# Kynurenine-pathway metabolites in urine of healthy people (Homo sapiens)

Morning urine from healthy volunteers, recruited as controls for a lupus nephritis study at a hospital in Bangkok, was analysed by targeted LC-MS/MS. The panel covers tryptophan and its breakdown products along the kynurenine pathway, the main route of tryptophan catabolism, which leads to NAD and to side products such as kynurenic, xanthurenic and picolinic acids. Volunteers had no chronic illness, including kidney disease.

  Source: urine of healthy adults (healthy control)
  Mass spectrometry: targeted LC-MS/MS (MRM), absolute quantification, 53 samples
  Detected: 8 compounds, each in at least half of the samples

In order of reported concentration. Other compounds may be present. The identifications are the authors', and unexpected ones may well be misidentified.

rank,metabolite
1,Tryptophan
2,Kynurenic acid
3,3-Hydroxykynurenine
4,Quinolinic acid
5,3-Hydroxyanthranilic acid
6,Kynurenine
7,Xanthurenic acid
8,Picolinic acid